Title: Sodium-dependent phosphate transport protein 2C (Slc34a3), Mus musculus [Q80SU6]

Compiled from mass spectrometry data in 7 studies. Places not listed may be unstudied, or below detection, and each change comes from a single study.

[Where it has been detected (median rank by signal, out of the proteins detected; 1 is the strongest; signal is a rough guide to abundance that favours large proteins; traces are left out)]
* kidney tubules	rank 3000 of 6600 (1 study)
* kidney	rank 3400 of 7000 (4 studies, 1900 to 5300)

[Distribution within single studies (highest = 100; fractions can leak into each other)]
* kidney 100, liver 16, brain 14

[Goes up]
* 4 weeks vs 1 week of age, in kidney of C57BL/6J mice: 18x (n=10)

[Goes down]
* liver-specific Uox knockout vs control, in kidney of mice with hepatocyte-specific Uox deletion and control mice: 1.7x (n=6)

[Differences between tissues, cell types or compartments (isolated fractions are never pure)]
* kidney vs brain, in Mus musculus: 7.2x higher (n=2)